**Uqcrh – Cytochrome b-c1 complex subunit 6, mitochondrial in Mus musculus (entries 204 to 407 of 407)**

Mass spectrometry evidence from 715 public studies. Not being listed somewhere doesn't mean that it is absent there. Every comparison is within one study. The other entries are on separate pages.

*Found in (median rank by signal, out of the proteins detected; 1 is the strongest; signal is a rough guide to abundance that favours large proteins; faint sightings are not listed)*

retinal progenitor cells | #1900 of 4700 (1 study)
hippocampal neurons | #2300 of 7300 (2 studies, 350 to 4300)
natural killer cells | #1800 of 4600 (2 studies, 570 to 3100)
sciatic nerve | #2200 of 6400 (5 studies, 1600 to 2500)
RAW264.7 cells (Mus musculus with Streptococcus suis) | #1500 of 2800 (1 study)
cytotoxic T cells | #2200 of 6600 (5 studies, 1400 to 2500)
cortical neurons | #2000 of 5500 (7 studies, 500 to 3100)
spleen B cells | #2100 of 5900 (2 studies, 990 to 3300)
cultured microglia | #2300 of 7000 (1 study)
bone marrow-derived dendritic cells | #1400 of 2600 (1 study)
bone marrow-derived macrophages | #2200 of 5600 (8 studies, middle half 1300 to 3100)
lung tumor | #2000 of 5000 (2 studies, 1800 to 2300)
cancer-associated fibroblasts | #2200 of 5500 (1 study)
forebrain | #2000 of 4700 (2 studies, 780 to 3200)
bone marrow-derived dendritic cells (Mus musculus with Murine coronavirus) | #1500 of 2600 (1 study)
Pfa1 embryonic fibroblasts | #1600 of 2800 (1 study)
spinal cord neural stem cells | #2200 of 5400 (1 study)
dentate gyrus granule cell layer | #1800 of 3700 (1 study)
morula | #2000 of 4300 (2 studies, 1200 to 2800)
neuroblastoma tumor | #2800 of 8200 (2 studies, 810 to 4800)
leukemia stem cells | #2400 of 6100 (2 studies, 1200 to 3700)
pericytes | #2200 of 5000 (1 study)
preosteoclasts | #2300 of 5600 (1 study)
synovial fluid cells | #1800 of 3100 (1 study)
colon (Mus musculus with Citrobacter rodentium) | #2200 of 4700 (1 study)
muscle satellite cells | #1700 of 2700 (1 study)
mammary xenograft tumor (Homo sapiens with Mus musculus) | #2900 of 8100 (1 study)
activated B cells | #2800 of 7800 (2 studies, 2600 to 3000)
alveolar type 2 cells | #2000 of 3700 (1 study)
medial prefrontal cortex | #1600 of 2400 (1 study)
8-cell embryo | #2100 of 3900 (2 studies, 1100 to 3100)
induced regulatory T cells | #2100 of 3800 (1 study)
embryo | #2500 of 5400 (2 studies, 2200 to 2800)
subcutaneous adipose tissue | #3200 of 8700 (1 study)
glomeruli | #3400 of 9700 (1 study)
spermatogonia | #2300 of 4600 (1 study)
pancreatic cancer organoids | #2500 of 5100 (1 study)
MII oocytes | #2100 of 3800 (2 studies, 1400 to 2900)
visceral adipose tissue | #3200 of 8700 (1 study)
T cells | #2800 of 6100 (3 studies, 930 to 3200)
4-cell embryo | #2100 of 3600 (2 studies, 1400 to 2900)
cortical astrocytes | #2900 of 6500 (1 study)
E0771 cells | #2800 of 6000 (1 study)
spinal cord macrophages | #3300 of 8400 (1 study)
back skin | #2200 of 3600 (1 study)
blastocyst | #2700 of 5100 (2 studies, 1700 to 3700)
CGR8 cells | #3000 of 6000 (1 study)
glomerular endothelial cells | #2500 of 4000 (1 study)
bone marrow inflammatory monocytes | #3300 of 6700 (1 study)
primary neurons | #2900 of 5000 (2 studies, 610 to 5100)
cortical neurons (Mus musculus with West Nile virus) | #2800 of 4800 (1 study)
thoracic aorta | #3600 of 7900 (1 study)
embryo head | #3600 of 7400 (1 study)
hippocampal graft (Homo sapiens with Mus musculus) | #3900 of 7600 (1 study)
gastruloids | #3200 of 5000 (1 study)
Paneth cells | #3100 of 4600 (1 study)
Paneth cells (Mus musculus with Salmonella enterica) | #3100 of 4600 (1 study)
spinal cord stem cell cultures | #3200 of 4900 (1 study)
BMA3.1A7 cells | #3400 of 5500 (1 study)
head | #3500 of 5800 (1 study)
B16 cells | #3500 of 5600 (1 study)
ML-1 cells | #3900 of 7000 (1 study)
podocytes | #3500 of 5500 (2 studies, 2100 to 4900)
lung fibroblasts | #4300 of 7100 (1 study)
B16-F10 cells | #4800 of 7400 (1 study)

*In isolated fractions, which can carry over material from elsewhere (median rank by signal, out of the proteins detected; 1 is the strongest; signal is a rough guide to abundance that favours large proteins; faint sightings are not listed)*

heart, amyloid fibrils | #13 of 310 (1 study)
brain and spinal cord, myelin | #140 of 4400 (1 study)
hippocampus, synaptic membranes | #120 of 2900 (1 study)
skeletal muscle, mitochondria | #60 of 680 (2 studies, 54 to 66)
brown adipose tissue, mitochondria | #84 of 1100 (6 studies, 45 to 350)
GT1-7 cells, mitochondria | #150 of 3400 (1 study)
kidney, mitochondria | #100 of 1600 (1 study)
GT1-7 cells, light organelle pellet | #160 of 3500 (1 study)
heart, mitochondria | #90 of 990 (14 studies, middle half 64 to 170)
heart, membranes | #180 of 3800 (2 studies, 120 to 250)
liver, mitochondria | #140 of 1800 (4 studies, 36 to 260)
brain, mitochondrial-derived vesicles | #60 of 330 (1 study)
kidney tubular epithelial cells, mitochondria | #130 of 1400 (1 study)
cerebellum, synaptic membranes | #200 of 3000 (1 study)
brain, extracellular vesicles | #190 of 2500 (2 studies, 140 to 230)
brain, mitochondria | #180 of 2400 (3 studies, 100 to 260)
prefrontal cortex, synaptic membranes | #220 of 3100 (1 study)
kidney, nuclear extract | #350 of 7200 (1 study)
striatum, synaptic membranes | #200 of 2400 (1 study)
skeletal muscle, myofibrillar fraction | #150 of 1100 (1 study)
cerebellar neurons, axons | #170 of 1100 (1 study)
inferior colliculus, synaptosome-enriched P2 fraction | #350 of 4700 (1 study)
cortical neurons, axons | #190 of 1100 (1 study)
spinal cord, insoluble fraction | #380 of 3800 (1 study)
skeletal muscle, soluble fraction | #370 of 3100 (1 study)
frontal cortex, synaptosomes | #360 of 2800 (1 study)
brain microvessels, microvascular fragments | #660 of 9100 (1 study)
liver, membranes | #410 of 3500 (1 study)
iKras PDAC cells, OOPS organic phase | #380 of 2600 (1 study)
liver, nuclear extract | #610 of 6500 (1 study)
cortical neuron soma, soma | #590 of 5800 (1 study)
primary hepatocytes, culture medium | #430 of 2900 (1 study)
synaptosomes | #460 of 3000 (1 study)
induced regulatory T cells, cell surface | #410 of 2400 (1 study)
cortical neuron neurites, neurites | #580 of 4500 (1 study)
hippocampus, synaptosomes | #740 of 6600 (2 studies, 160 to 1300)
embryonic stem cells, nucleus | #760 of 6700 (1 study)
bone marrow, membranes | #850 of 8500 (1 study)
hippocampus, autophagic vesicles | #400 of 1800 (1 study)
striatum, synaptic mitochondria | #300 of 1000 (1 study)
gonadal white adipocytes, culture medium | #900 of 6900 (1 study)
liver, cytoplasm | #890 of 6600 (1 study)
adipocytes, extracellular vesicles | #520 of 1800 (1 study)
lung, nuclear extract | #1300 of 7400 (1 study)
striatum, synaptosomes | #1500 of 7800 (1 study)
small intestinal epithelial cells, membranes | #1500 of 6400 (1 study)
mesothelial cells, membranes | #1500 of 6000 (1 study)
cerebral cortex, synaptoneurosomes | #1400 of 5500 (2 studies, 610 to 2300)
cerebral cortex, synaptosomes | #1900 of 8100 (1 study)

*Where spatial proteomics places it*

mitochondrion | cortical neurons, primary neurons, liver, E14TG2a cells

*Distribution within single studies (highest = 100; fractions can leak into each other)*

heart mitochondria 100, brown adipose tissue mitochondria 75, kidney mitochondria 30, liver mitochondria 22
right ventricle 100, left ventricle 64, right atrium 32, left atrium 27
heart 100, skeletal muscle 60, kidney 58, telencephalon 56, down to lung 26
kidney 100, lung 10, spleen 5, thymus 4
BV-2 cells 100, microglia 66, cultured microglia 13
skeletal muscle 100, heart 60, kidney 2, liver 1, down to brain 1
dorsal spinal cord 100, dorsal root ganglion 89, sciatic nerve 63, paw skin 11
fractions of 4T1 cells: motile vesicles 100, 2800 g pellet 75, blebbisomes 67, large extracellular vesicles 13, down to small extracellular vesicles 1

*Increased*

4 weeks vs 1 week of age, in brain of C57BL/6J mice: 2.7-fold (n=9)
high-fat diet vs normal chow diet, in interscapular brown adipose tissue of mice: 1.5-fold (n=4)
12 weeks high-fat diet vs chow diet, in wild type, in brown adipose tissue of mice: 1.5-fold (n=4)
Ant2 knockout vs wild type, in CD8 T cells from spleen of mice: quantified only in Ant2 knockout (n=5)
CYLD-deficient vs wild-type, day 3 of reprogramming, in mouse embryonic fibroblasts and early iPSC colonies during reprogramming with Yamanaka factors: 2.1-fold (n=3)
CYLD-deficient vs wild-type, day 4 of reprogramming, in mouse embryonic fibroblasts and early iPSC colonies during reprogramming with Yamanaka factors: 1.7-fold (n=3)
COX10 knockout vs wild type, in gastrocnemius muscle of adult male mice: 1.9-fold (n=3)
72 h vs 0 h, in mouse embryonic stem cell-derived gastruloids: 1.8-fold (n=3)
4 weeks vs 1 week of age, in kidney of C57BL/6J mice: 3.8-fold (n=10)
NPLC0393 vs no NPLC0393, both with CCl4, in liver of male C57BL/6 mice: 1.3-fold (n=3)
lanifibranor (30 mg/kg, 21 days) vs vehicle, in liver of female Lal-/- (lysosomal acid lipase-deficient) mice: 3.4-fold (n=4)
cold (5 °C) vs thermoneutral (30 °C), 3 weeks, in liver of male C57BL/6J mice: 1.6-fold (n=8)
IgE and IL-33 vs untreated, in cultured primary mouse mast cells: 1.7-fold (n=4)
IL-4 and IL-33 vs untreated, in cultured primary mouse mast cells: 1.9-fold (n=4)
day 21 vs day 7 of osteogenic differentiation, in matrix vesicles isolated from extracellular matrix of MC3T3-E1 mouse osteoblast cultures: 1.3-fold (n=3)
round spermatids vs late diplotene spermatocytes, in sorted male germ cells from mouse testis: 2.5-fold (n=3)
early diplotene vs late pachytene spermatocytes, in sorted male germ cells from mouse testis: 2.3-fold (n=3)
cold (5 °C) vs thermoneutral (30 °C), 3 weeks, in subcutaneous white adipose tissue of male C57BL/6J mice: 5.5-fold (n=5)
smooth muscle-specific LRP1 knockout vs wild type, in superior mesenteric artery of 14-week-old mice: 1.8-fold (n=4)
exercise training vs sedentary, in triceps muscle of mice: 1.5-fold (n=5)

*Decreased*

LPS and IL-4 (24 h) vs naive, in CD19+ B cells sorted from lymph nodes of adult C57BL/6 mice: 1.5-fold (n=3)
anti-CD40 (40 h) vs naive, in B cells purified from lymph nodes of adult C57BL/6 mice: 3.6-fold (n=3)
anti-CD40 + IL-4 (40 h) vs naive, in B cells purified from lymph nodes of adult C57BL/6 mice: 1.6-fold (n=3)
anti-IgM + anti-CD40 + IL-4 (40 h) vs naive, in B cells purified from lymph nodes of adult C57BL/6 mice: 1.5-fold (n=3)
anti-IgM + IL-4 (40 h) vs naive, in B cells purified from lymph nodes of adult C57BL/6 mice: 1.8-fold (n=3)
adenine-induced chronic kidney disease vs control diet, both vehicle-treated, in tibial bone marrow of adult male C57BL/6JCrl mice: 1.7-fold (n=5)
FOXK1 overexpression vs empty vector, both activated with CD3/CD28 for 48 h, in primary CD4+ T cells from mice transduced with a Foxk1 vector vs primary CD4+ T cells from mice transduced with an empty vector: 1.9-fold (n=4)
CD3/CD28 stimulation for 48 h vs not stimulated, Foxk1 knockout, in CD8+ T cells from wild-type mice: 2.4-fold (n=4)
Usp30 knockout vs wild type, IL-2 maintained, in in vitro activated cytotoxic T lymphocytes from mouse, maintained in IL-2: 4.6-fold (n=4)
Usp30 knockout vs wild type, both restimulated with anti-CD3 for 4.5 h, in in vitro activated cytotoxic T lymphocytes from mouse, maintained in IL-2: 5.2-fold (n=4)
Usp30 knockout vs wild type, both restimulated with anti-CD3 for 4.5 h plus cycloheximide, in in vitro activated cytotoxic T lymphocytes from mouse, maintained in IL-2: 4.8-fold (n=4)
serum/LIF steady state vs 2iL ground state, in mouse E14Tg2a embryonic stem cells: 2.3-fold (n=3)
2iL to serum/LIF for 1 day vs 2iL, in mouse E14Tg2a embryonic stem cells: 1.9-fold (n=3)
2iL to serum/LIF for 3 days vs 2iL, in mouse E14Tg2a embryonic stem cells: 2.4-fold (n=3)
2iL to serum/LIF for 7 days vs 2iL, in mouse E14Tg2a embryonic stem cells: 2.4-fold (n=3)
heterozygous Chchd10 mutant knock-in vs wild type, in heart tissue of mice: 2-fold (n=4)
Mterf4 knockout vs control, in Percoll-purified mitochondria from hearts of mice: 2-fold (n=4)
Pam3CSK4 priming then transfected Kdo2-lipid A vs untreated, in immortalized bone-marrow-derived macrophages from mice: 1.8-fold (n=3)
unilateral ureteral obstruction vs sham operation, in kidney of adult mice: 4.2-fold (n=5)
ischemia-reperfusion injury vs sham, both on methionine-deprived diet, in kidney of male mice: 1.6-fold (n=3)
postnatal day 30 vs postnatal day 1, wild type, in whole lenses of postnatal day 30 C57BL/6J mice vs whole lenses of postnatal day 1 C57BL/6J mice: 1.4-fold (n=3)
Apc/Smad4 intestinal cancer cachexia vs wild-type littermates, males, in liver of C57BL/6N-background mice: 1.3-fold (n=2)
CCl4 vs olive oil control, in liver of male C57BL/6 mice: 1.3-fold (n=3)
old (19-21 months) vs young adult (3-4 months), in liver of mice: 1.5-fold (n=5)
tirapazamine-resistant subline (kept in 5 µM tirapazamine) vs parental line, in mouse MH22a hepatoma cells: 1.3-fold (n=3)
valinomycin vs vehicle, in mouse NIH-3T3 fibroblasts: quantified only in DMSO control (n=3)
cerulein-induced acute pancreatitis vs sham, in pancreas of mice: 1.7-fold (n=6)
treated vs untreated, in proximal colon of mice: 1.7-fold (n=8)
Pkp2 conditional knockout vs control, in right ventricle of mice: 1.6-fold (n=5)
zygotene vs leptotene spermatocytes, in sorted male germ cells from mouse testis: 4.2-fold (n=3)
early pachytene vs zygotene spermatocytes, in sorted male germ cells from mouse testis: 1.5-fold (n=3)
fluvastatin pre-treatment vs none, both LPS + IL-4 in normal medium, in splenic B cells from adult C57BL/6J mice: 2-fold (n=4)

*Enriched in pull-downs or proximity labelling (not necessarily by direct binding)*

doxycycline-induced V2 complementation vs no doxycycline, in BiCAP GFP-trap pull-downs of FAM134B1-Venus fragment complexes from C2C12 myotubes: 2.4-fold (n=4)
FAM134B1/FAM134B2 complex pull-down vs uninduced control, in BiCAP GFP-trap pull-downs of FAM134B1-Venus fragment complexes from C2C12 myotubes: 2.2-fold (n=4)
TUBA4A pull-down vs GFP alone, in affinity pull-downs from cultured mouse cells: 2.7-fold (n=8)
EU-labelled vs no-EU control, 2 h of NANOG degradation, in EU-RNA click-chemistry pull-downs from mouse embryonic stem cells: quantified only in EU 2 h (n=3)
cilia-targeted BioID2 vs BioID2 alone, both wild type, in streptavidin pull-downs from biotin-labelled mouse IMCD3 cells: 2.3-fold (n=6, technical repeats)
B2 SINE 5' fragment RNA pull-down vs biotin-only pull-down, in sciatic nerve axoplasm of mice, pulled down with biotinylated RNA: 2.8-fold (n=3)
B2 SINE 3' fragment RNA pull-down vs biotin-only pull-down, in sciatic nerve axoplasm of mice, pulled down with biotinylated RNA: 2.5-fold (n=3)

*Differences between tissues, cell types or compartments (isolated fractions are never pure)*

MoVes vs small EVs, in extracellular vesicles from mouse 4T1 breast cancer cells: 180-fold higher (n=3)
MoVes vs large EVs, in extracellular vesicles from mouse 4T1 breast cancer cells: 6.2-fold higher (n=3)
MDVs vs parental mitochondria, PINK1 wild-type, in Mus musculus brain: 2.4-fold higher (n=3)
MDVs vs parental mitochondria, PINK1 knockout, in Mus musculus brain: 3.3-fold higher (n=3)
FnBPA5-positive vs FnBPA5-negative regions, in Salmonella-infected cecal mucosa of adult C57BL/6 mice, laser-capture microdissected, day 3 after infection: 6.1-fold lower (n=4)
GFP-positive interneurons vs GFP-negative cells, both sham, in Mus musculus: 2.4-fold lower (n=6)
heart vs skeletal muscle, in Mus musculus: 1.6-fold higher (n=4)
kidney vs liver, ZT7, in Mus musculus nuclear extract: 4.8-fold higher (n=3)
left atrium vs left ventricle, in heart tissue of mice: 1.9-fold lower (n=3)
Lgr5-high cells vs Lgr5-low cells, in Mus musculus: 1.8-fold higher (n=12)
liver vs heart, in Mus musculus mitochondria: 4.7-fold lower (n=5)
liver vs kidney, in Mus musculus: 1.4-fold lower (n=4)
lung vs kidney, in Mus musculus: 11-fold lower (n=3)
lung vs liver, ZT7, in Mus musculus nuclear extract: 1.6-fold higher (n=3)
pDC vs cDC2, in Mus musculus: 5.9-fold higher (n=4)
right atrium vs right ventricle, in heart tissue of mice: 3.1-fold lower (n=3)
type IIb vs type I fibers, in myosin-heavy-chain-immunolabeled, laser-microdissected skeletal muscle fibers from soleus and tibialis anterior of wild-type mice: 1.8-fold higher (n=15)
type IIx vs type I fibers, in myosin-heavy-chain-immunolabeled, laser-microdissected skeletal muscle fibers from soleus and tibialis anterior of wild-type mice: 2.4-fold higher (n=13)
type IIx vs type IIb fibers, in myosin-heavy-chain-immunolabeled, laser-microdissected skeletal muscle fibers from soleus and tibialis anterior of wild-type mice: 1.6-fold higher (n=13)
epithelial cell-enriched fraction vs whole jejunum tissue, in Mus musculus: 1.8-fold higher (n=9)
thymus vs spleen, in Mus musculus: 1.5-fold lower (n=3)

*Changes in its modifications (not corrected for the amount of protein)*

S59 phosphorylation (P99028): JAK2 V617F vs wild-type JAK2, both untreated, in mouse Ba/F3 pro-B cells expressing JAK2: 2.3-fold higher (n=4)